**Spinal cord versus cerebral cortex in the mid-gestation human fetus**

Spinal cord and cerebral cortex were cored from formalin-fixed, paraffin-embedded fetal autopsy tissue at 14-16 gestational weeks and compared by label-free mass spectrometry. At this stage the spinal cord is developmentally ahead of the cortex, with abundant axon tracts and maturing astroglia, whereas the cortex is densely packed with newly born and migrating neurons.

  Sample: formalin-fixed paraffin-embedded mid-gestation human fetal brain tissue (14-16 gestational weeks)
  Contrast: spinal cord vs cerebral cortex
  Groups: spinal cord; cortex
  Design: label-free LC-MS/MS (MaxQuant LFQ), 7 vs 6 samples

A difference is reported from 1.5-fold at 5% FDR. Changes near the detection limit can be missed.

Of 893 proteins compared, 121 were higher and 130 lower in “spinal cord” than in “cortex”.

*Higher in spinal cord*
gene_name,protein,factor,consistent_replicates,q
GFAP,Glial fibrillary acidic protein,180×,7/7,1e-06
NEFL,Neurofilament light polypeptide,45×,7/7,7e-09
ALDOC,Fructose-bisphosphate aldolase C,30×,7/7,3e-06
PRPH,Peripherin,29×,7/7,0.0005
FLNC,Filamin-C,21×,7/7,1e-05
COL6A3,Collagen alpha-3(VI) chain,17×,6/7,0.02
PLEC,Plectin,15×,7/7,5e-05
GLUD1/GLUD2,"Glutamate dehydrogenase 1, mitochondrial",14×,7/7,5e-05
BCAN,Brevican core protein,13×,7/7,0.0004
TNC,Tenascin,13×,7/7,2e-06
PCSK1N,ProSAAS,12×,7/7,1e-06
NEFM,Neurofilament medium polypeptide,12×,7/7,0.0001
L1CAM,Neural cell adhesion molecule L1,11×,7/7,3e-05
CKMT1A,"Creatine kinase U-type, mitochondrial",8.8×,6/6,0.007
VGF,Neurosecretory protein VGF,8.2×,7/7,8e-05
TNR,Tenascin-R,6.9×,7/7,0.003
COL6A1,Collagen alpha-1(VI) chain,6.7×,4/5,0.02
CRABP1,Cellular retinoic acid-binding protein 1,6.2×,7/7,0.0002
CNTN1,Contactin-1,5.5×,7/7,0.0002
SNAP25,Synaptosomal-associated protein 25,5.3×,7/7,0.0008
SYNGR3,Synaptogyrin-3,5.3×,6/6,0.007
GOT1,"Aspartate aminotransferase, cytoplasmic",5.2×,7/7,8e-06
GAP43,Neuromodulin,5.2×,7/7,0.003
VAMP2,Vesicle-associated membrane protein 2,4.8×,7/7,0.004
ALDOA,Fructose-bisphosphate aldolase A,4.8×,7/7,6e-05
NSF,Vesicle-fusing ATPase,4.6×,7/7,7e-05
MAP6,Microtubule-associated protein 6,4.4×,7/7,0.005
ATP1B1,Sodium/potassium-transporting ATPase subunit beta-1,4.4×,7/7,0.02
DDAH1,"N(G),N(G)-dimethylarginine dimethylaminohydrolase 1",4.3×,7/7,4e-05
STX1B,Syntaxin-1B,4.3×,6/7,0.01
MAP1A,Microtubule-associated protein 1A,4.3×,7/7,0.0006
ANK2,Ankyrin-2,4.2×,7/7,0.001
ATP6V0A1,V-type proton ATPase 116 kDa subunit a 1,4.2×,7/7,0.002
EPB41L1,Band 4.1-like protein 1,4.2×,7/7,0.001
ANXA6,Annexin A6,3.9×,7/7,0.002
VAT1,Synaptic vesicle membrane protein VAT-1 homolog,3.8×,7/7,0.001
ATP2B2,Plasma membrane calcium-transporting ATPase 2,3.6×,7/7,0.002
ATP1A3,Sodium/potassium-transporting ATPase subunit alpha-3,3.5×,7/7,0.0002
STXBP1,Syntaxin-binding protein 1,3.5×,7/7,0.0005
ANXA5,Annexin A5,3.5×,7/7,0.0005
ITIH2,Inter-alpha-trypsin inhibitor heavy chain H2,3.4×,6/6,0.02
ALDH5A1,"Succinate-semialdehyde dehydrogenase, mitochondrial",3.4×,7/7,0.01
TPM1,Tropomyosin alpha-1 chain,3.2×,7/7,0.001
ATP6V1A,V-type proton ATPase catalytic subunit A,3.1×,7/7,0.01
RAB6B,Ras-related protein Rab-6B,3×,7/7,0.008
PFKP,"ATP-dependent 6-phosphofructokinase, platelet type",3×,7/7,0.002
GSN,Gelsolin,2.9×,7/7,0.01
INA,Alpha-internexin,2.9×,7/7,0.0004
NHERF1,Na(+)/H(+) exchange regulatory cofactor NHE-RF1,2.9×,6/6,0.009
ISOC1,Isochorismatase domain-containing protein 1,2.8×,4/4,0.02
EPB41L3,Band 4.1-like protein 3,2.8×,7/7,0.03
NCAN,Neurocan core protein,2.8×,7/7,0.004
AMPH,Amphiphysin,2.8×,6/6,0.01
ALCAM,CD166 antigen,2.7×,7/7,0.003
PHGDH,D-3-phosphoglycerate dehydrogenase,2.7×,7/7,0.03
NDRG4,Protein NDRG4,2.7×,6/6,0.007
IGSF8,Immunoglobulin superfamily member 8,2.6×,6/7,0.02
CACNA2D1,Voltage-dependent calcium channel subunit alpha-2/delta-1,2.6×,7/7,0.008
ATP1A1,Sodium/potassium-transporting ATPase subunit alpha-1,2.6×,7/7,0.01
PGAM1/PGAM2,Phosphoglycerate mutase 1,2.5×,7/7,0.02
CBR1,Carbonyl reductase [NADPH] 1,2.5×,7/7,0.01
ENO2,Gamma-enolase,2.5×,7/7,0.0009
CNTN2,Contactin-2,2.5×,7/7,0.02
MYH9,Myosin-9,2.5×,4/4,0.03
RAB3A,Ras-related protein Rab-3A,2.4×,7/7,0.03
PKM,Pyruvate kinase PKM,2.4×,7/7,0.001
DNM1,Dynamin-1,2.4×,7/7,0.007
SPTBN1,"Spectrin beta chain, non-erythrocytic 1",2.4×,7/7,0.009
MAPT,Microtubule-associated protein tau,2.4×,7/7,0.01
VIM,Vimentin,2.4×,7/7,0.007
RAP1B/RAP1A/RAP1BL,Ras-related protein Rap-1b,2.4×,6/6,0.005
SLC3A2,Amino acid transporter heavy chain SLC3A2,2.3×,6/7,0.008
HK1,Hexokinase-1,2.3×,7/7,0.02
ACO2,"Aconitate hydratase, mitochondrial",2.3×,7/7,0.02
PTPRZ1,Receptor-type tyrosine-protein phosphatase zeta,2.2×,7/7,0.04
PYGB,"Glycogen phosphorylase, brain form",2.2×,7/7,0.02
CASK,Peripheral plasma membrane protein CASK,2.2×,7/7,0.001
SPTAN1,"Spectrin alpha chain, non-erythrocytic 1",2.1×,7/7,0.01
DNAJB2,DnaJ homolog subfamily B member 2,2.1×,7/7,0.009
LSAMP,Limbic system-associated membrane protein,2.1×,7/7,0.006
MYO5A,Unconventional myosin-Va,2.1×,7/7,0.02
PTPRS,Receptor-type tyrosine-protein phosphatase S,2.1×,7/7,0.04
YWHAH,14-3-3 protein eta,2.1×,7/7,0.005
CAMK2B,Calcium/calmodulin-dependent protein kinase type II subunit beta,2.1×,6/7,0.03
SNCB,Beta-synuclein,2×,7/7,0.02
ALDH9A1,4-trimethylaminobutyraldehyde dehydrogenase,2×,7/7,0.01
POSTN,Periostin,2×,4/4,0.02
ANPEP,Aminopeptidase N,2×,5/5,0.05
WDR1,WD repeat-containing protein 1,2×,7/7,0.005
QDPR,Dihydropteridine reductase,2×,7/7,0.03
GNB2,Guanine nucleotide-binding protein G(I)/G(S)/G(T) subunit beta-2,1.9×,5/5,0.05
RAB18,Ras-related protein Rab-18,1.9×,7/7,0.005
NTM,Neurotrimin,1.9×,6/7,0.02
ATP5F1A,"ATP synthase F(1) complex subunit alpha, mitochondrial",1.8×,7/7,0.02
NFASC,Neurofascin,1.8×,7/7,0.01
ADD1,Alpha-adducin,1.7×,7/7,0.04
KRAS,GTPase KRas,1.7×,7/7,0.02
FABP3,"Fatty acid-binding protein, heart",1.7×,6/6,0.04
ATP6V1B2,"V-type proton ATPase subunit B, brain isoform",1.7×,7/7,0.007
LDHB,L-lactate dehydrogenase B chain,1.7×,7/7,0.04
PDIA3,Protein disulfide-isomerase A3,1.7×,6/7,0.04
UBE2V1,Ubiquitin-conjugating enzyme E2 variant 1,1.6×,6/6,0.02
GNAO1,Guanine nucleotide-binding protein G(o) subunit alpha,1.6×,7/7,0.03
TPM4,Tropomyosin alpha-4 chain,1.5×,7/7,0.04
MDH1,"Malate dehydrogenase, cytoplasmic",1.5×,6/6,0.04

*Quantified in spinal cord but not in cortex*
gene_name,name,replicates_detected
SNCG,Gamma-synuclein,6/7
SCG2,Secretogranin-2,6/7
SLC1A3,Excitatory amino acid transporter 1,6/7
CNTNAP1,Contactin-associated protein 1,6/7
TPPP3,Tubulin polymerization-promoting protein family member 3,6/7
VAMP1,Vesicle-associated membrane protein 1,7/7
VAT1L,Synaptic vesicle membrane protein VAT-1 homolog-like,7/7
IGLON5,IgLON family member 5,6/7
SV2A,Synaptic vesicle glycoprotein 2A,6/7
NECAB2,N-terminal EF-hand calcium-binding protein 2,6/7
SYN2,Synapsin-2,7/7
CPNE5/CPNE9/CPNE8,Copine-5,6/7
TLN2,Talin-2,6/7
GLUL,Glutamine synthetase,7/7
PRKCB,Protein kinase C beta type,6/7
MBP,Myelin basic protein,6/7

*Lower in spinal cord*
gene,protein,factor,consistent_replicates,q
CRYM,Ketimine reductase mu-crystallin,24×,3/3,0.0001
H2AC14/H2AC12/H2AC11/…,Histone H2A type 1-J,9.7×,7/7,2e-05
H1-10,Histone H1.10,7.2×,7/7,2e-05
H4C1,Histone H4,5.8×,7/7,3e-05
H2AC4/H2AC25,Histone H2A type 1-B/E,5.1×,7/7,0.0002
H1-4,Histone H1.4,4.9×,7/7,5e-05
H1-3,Histone H1.3,4.8×,6/6,6e-05
H2BC21/H2BC11,Histone H2B type 2-E,4.8×,6/6,0.005
H2AZ2/H2AZ1,Histone H2A.V,4.6×,7/7,4e-05
DCX,Neuronal migration protein doublecortin,4.5×,7/7,2e-05
H1-5,Histone H1.5,4.4×,7/7,7e-05
H1-0,Histone H1.0,4.4×,7/7,0.04
H3-3A,Histone H3.3,4.4×,7/7,0.0009
APEX1,DNA repair nuclease/redox regulator APEX1,4.3×,7/7,0.0002
PPP2R5E,Serine/threonine-protein phosphatase 2A 56 kDa regulatory subunit epsilon isoform,4.1×,4/4,0.008
SRSF1,Serine/arginine-rich splicing factor 1,3.9×,7/7,0.0007
HNRNPA0,Heterogeneous nuclear ribonucleoprotein A0,3.9×,4/4,0.002
SPIN1,Spindlin-1,3.7×,2/2,0.05
FUBP1,Far upstream element-binding protein 1,3.7×,7/7,0.0003
RALY,RNA-binding protein Raly,3.7×,6/6,0.001
TMPO,"Lamina-associated polypeptide 2, isoforms beta/gamma",3.7×,6/6,7e-05
HNRNPK,Heterogeneous nuclear ribonucleoprotein K,3.6×,7/7,0.0004
HNRNPAB,Heterogeneous nuclear ribonucleoprotein A/B,3.5×,3/3,0.005
MATR3,Matrin-3,3.5×,7/7,0.0004
RBBP4,Histone-binding protein RBBP4,3.4×,5/5,0.002
TRA2A,Transformer-2 protein homolog alpha,3.4×,6/6,0.003
CENPV,Centromere protein V,3.4×,3/3,0.04
H1-2,Histone H1.2,3.3×,6/6,0.0005
SRSF7,Serine/arginine-rich splicing factor 7,3.3×,7/7,0.002
CIRBP,Cold-inducible RNA-binding protein,3.3×,6/6,0.004
HNRNPH3,Heterogeneous nuclear ribonucleoprotein H3,3.3×,6/6,0.0004
PTBP2,Polypyrimidine tract-binding protein 2,3.3×,6/6,0.0004
LMNB1,Lamin-B1,3.3×,7/7,0.0009
DDX39B/DDX39A,Spliceosome RNA helicase DDX39B,3.3×,7/7,4e-05
MACROH2A2,Core histone macro-H2A.2,3.2×,7/7,0.005
SRSF3,Serine/arginine-rich splicing factor 3,3.2×,7/7,0.002
SSRP1,FACT complex subunit SSRP1,3.1×,3/3,0.004
HNRNPA2B1,Heterogeneous nuclear ribonucleoproteins A2/B1,3.1×,7/7,0.0002
SRP14,Signal recognition particle 14 kDa protein,3×,7/7,0.0006
HNRNPH1,Heterogeneous nuclear ribonucleoprotein H,3×,7/7,0.001
HNRNPD,Heterogeneous nuclear ribonucleoprotein D0,3×,7/7,0.002
H2BC4/H2BC14/H2BC15/…,Histone H2B type 1-C/E/F/G/I,3×,7/7,0.001
CCAR2,Cell cycle and apoptosis regulator protein 2,2.9×,3/3,0.03
SFPQ,"Splicing factor, proline- and glutamine-rich",2.8×,7/7,0.0008
TRA2B,Transformer-2 protein homolog beta,2.8×,5/6,0.02
ELAVL3,ELAV-like protein 3,2.8×,5/5,0.005
KCTD12,BTB/POZ domain-containing protein KCTD12,2.8×,7/7,0.001
DDAH2,Putative hydrolase DDAH2,2.7×,7/7,0.0004
RPL18,Large ribosomal subunit protein eL18,2.7×,7/7,0.02
HNRNPA1/HNRNPA1L2,Heterogeneous nuclear ribonucleoprotein A1,2.7×,7/7,0.001
RBMX/RBMXL1,"RNA-binding motif protein, X chromosome",2.7×,7/7,0.006
HP1BP3,Heterochromatin protein 1-binding protein 3,2.7×,7/7,0.0007
ELAVL1,ELAV-like protein 1,2.7×,7/7,0.001
SYNCRIP,Heterogeneous nuclear ribonucleoprotein Q,2.7×,4/4,0.006
MACROH2A1,Core histone macro-H2A.1,2.7×,7/7,0.005
RPL11,Large ribosomal subunit protein uL5,2.7×,6/6,0.006
HNRNPC,Heterogeneous nuclear ribonucleoproteins C1/C2,2.6×,6/7,0.02
ALYREF,THO complex subunit 4,2.6×,4/4,0.02
RPL13A/RPL13AP3,Large ribosomal subunit protein uL13,2.6×,5/5,0.004
SRSF10,Serine/arginine-rich splicing factor 10,2.6×,7/7,0.006
TOP1,DNA topoisomerase 1,2.6×,3/3,0.03
TLN1,Talin-1,2.6×,5/5,0.009
HNRNPR,Heterogeneous nuclear ribonucleoprotein R,2.6×,7/7,0.002
HNRNPM,Heterogeneous nuclear ribonucleoprotein M,2.6×,7/7,0.002
SMARCE1,SWI/SNF-related matrix-associated actin-dependent regulator of chromatin subfamily E member 1,2.6×,2/2,0.02
DHX9,ATP-dependent RNA helicase A,2.5×,3/3,0.02
RPS5,Small ribosomal subunit protein uS7,2.4×,5/5,0.02
SARNP,SAP domain-containing ribonucleoprotein,2.4×,6/6,0.03
RPL6,Large ribosomal subunit protein eL6,2.4×,7/7,0.006
RPS9,Small ribosomal subunit protein uS4,2.4×,7/7,0.009
TMSB4X,Thymosin beta-4,2.3×,7/7,0.04
STMN1,Stathmin,2.3×,6/7,0.01
PCBP1,Poly(rC)-binding protein 1,2.3×,7/7,0.0007
ANP32A,Acidic leucine-rich nuclear phosphoprotein 32 family member A,2.3×,3/3,0.04
DDX17,Probable ATP-dependent RNA helicase DDX17,2.3×,7/7,0.02
SRSF12,Serine/arginine-rich splicing factor 12,2.2×,3/3,0.04
RBM39,RNA-binding protein 39,2.2×,6/6,0.009
SRSF9,Serine/arginine-rich splicing factor 9,2.2×,6/6,0.03
CTBP1,C-terminal-binding protein 1,2.1×,6/6,0.01
YBX1,Y-box-binding protein 1,2.1×,5/5,0.007
RPS19,Small ribosomal subunit protein eS19,2.1×,6/6,0.006
PCBP2,Poly(rC)-binding protein 2,2.1×,5/5,0.02
RPS3A,Small ribosomal subunit protein eS1,2.1×,6/6,0.03
RPL7A,Large ribosomal subunit protein eL8,2×,7/7,0.03
CEP170,Centrosomal protein of 170 kDa,2×,6/7,0.04
HNRNPU,Heterogeneous nuclear ribonucleoprotein U,2×,7/7,0.01
NPM1,Nucleophosmin,2×,7/7,0.02
PAFAH1B3,Platelet-activating factor acetylhydrolase IB subunit alpha1,2×,7/7,0.01
RPS18,Small ribosomal subunit protein uS13,2×,7/7,0.02
CARHSP1,Calcium-regulated heat-stable protein 1,2×,7/7,0.004
PSPC1,Paraspeckle component 1,1.9×,7/7,0.02
DBN1,Drebrin,1.9×,6/7,0.04
RPL9,Large ribosomal subunit protein uL6,1.9×,6/6,0.04
RACK1,Small ribosomal subunit protein RACK1,1.9×,6/6,0.01
TTR,Transthyretin,1.9×,6/7,0.05
ILF2,Interleukin enhancer-binding factor 2,1.9×,7/7,0.004
MAGOHB,Protein mago nashi homolog 2,1.8×,6/6,0.02
ELAVL2,ELAV-like protein 2,1.8×,6/6,0.02
RPS8,Small ribosomal subunit protein eS8,1.8×,7/7,0.01
CCT2,T-complex protein 1 subunit beta,1.8×,7/7,0.02
RPL8,Large ribosomal subunit protein uL2,1.8×,7/7,0.01
SNRPA1,U2 small nuclear ribonucleoprotein A',1.8×,4/4,0.05
RPL13,Large ribosomal subunit protein eL13,1.8×,7/7,0.02
RPS7,Small ribosomal subunit protein eS7,1.8×,7/7,0.03
MARCKSL1,MARCKS-related protein,1.8×,6/6,0.03
RPL4,Large ribosomal subunit protein uL4,1.8×,5/5,0.02
RPSA,Small ribosomal subunit protein uS2,1.8×,7/7,0.04
NCL,Nucleolin,1.7×,7/7,0.01
SNRPD3,Small nuclear ribonucleoprotein Sm D3,1.7×,7/7,0.03
RPS10/RPS10P5,Small ribosomal subunit protein eS10,1.7×,7/7,0.01
DDX5,Probable ATP-dependent RNA helicase DDX5,1.7×,4/4,0.03
RPS3,Small ribosomal subunit protein uS3,1.7×,7/7,0.03
DDX1,ATP-dependent RNA helicase DDX1,1.7×,4/4,0.05
SET/SETSIP,Protein SET,1.7×,6/6,0.01
TALDO1,Transaldolase,1.6×,5/5,0.04
ILF3,Interleukin enhancer-binding factor 3,1.6×,4/4,0.05
PARP1,Poly [ADP-ribose] polymerase 1,1.6×,6/6,0.02
CCT3,T-complex protein 1 subunit gamma,1.5×,7/7,0.04
EEF2,Elongation factor 2,1.5×,7/7,0.02

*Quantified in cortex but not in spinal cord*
gene_name,description,replicates_detected
SATB2/SATB1,DNA-binding protein SATB2,6/6
AFDN,Afadin,6/6
SRSF11,Serine/arginine-rich splicing factor 11,5/6
IGF2BP1,Insulin-like growth factor 2 mRNA-binding protein 1,6/6
FUS,RNA-binding protein FUS,6/6
NUMA1,Nuclear mitotic apparatus protein 1,6/6
SMARCC2,SWI/SNF complex subunit SMARCC2,5/6
CELF2,CUGBP Elav-like family member 2,6/6
ARHGEF2,Rho guanine nucleotide exchange factor 2,6/6
ZNF428,Zinc finger protein 428,5/6
ASAH1,Acid ceramidase,5/6

Spinal cord is richer in intermediate filaments of astrocytes and axons (GFAP, neurofilaments, peripherin), synaptic vesicle proteins and extracellular matrix proteoglycans such as brevican and neurocan. Cortex shows more histones, splicing factors, the young-neuron marker doublecortin and the cortical neuron transcription factor SATB2, reflecting its higher nuclear density and immaturity. Collagen VI may partly derive from meninges attached to the cord.